Title: LSU1-TAP versus TAP-only affinity purification from 4-day Arabidopsis thaliana seedlings on sulfur-sufficient medium

LSU1 (RESPONSE TO LOW SULFUR 1) belongs to a small, plant-specific family of coiled-coil proteins that are strongly induced by sulfur starvation and act as hubs in stress signalling. Col-0 seedlings constitutively expressing LSU1 fused to a tandem affinity purification (TAP) tag were grown for 4 days on full-sulfur medium, and proteins co-purifying with the tagged bait were compared with purifications from seedlings expressing the TAP tag alone.

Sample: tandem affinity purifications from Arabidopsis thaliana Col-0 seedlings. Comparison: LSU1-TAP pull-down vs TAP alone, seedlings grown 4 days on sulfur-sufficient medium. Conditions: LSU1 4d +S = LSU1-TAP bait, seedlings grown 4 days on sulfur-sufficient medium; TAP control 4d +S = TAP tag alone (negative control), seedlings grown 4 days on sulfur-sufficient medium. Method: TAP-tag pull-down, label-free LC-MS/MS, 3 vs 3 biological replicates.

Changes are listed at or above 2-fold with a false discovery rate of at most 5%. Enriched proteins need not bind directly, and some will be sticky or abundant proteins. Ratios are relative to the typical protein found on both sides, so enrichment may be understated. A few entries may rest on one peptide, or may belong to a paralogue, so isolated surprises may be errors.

Of 43 proteins compared, 1 was enriched.

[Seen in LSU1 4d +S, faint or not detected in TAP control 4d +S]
* LSU1 Protein RESPONSE TO LOW SULFUR 1 — 3/3 replicates

The tagged LSU1 bait clearly separates from the tag-only control. It is expressed from the constitutive 35S promoter, so its presence reflects the transgene and not native induction by sulfur status.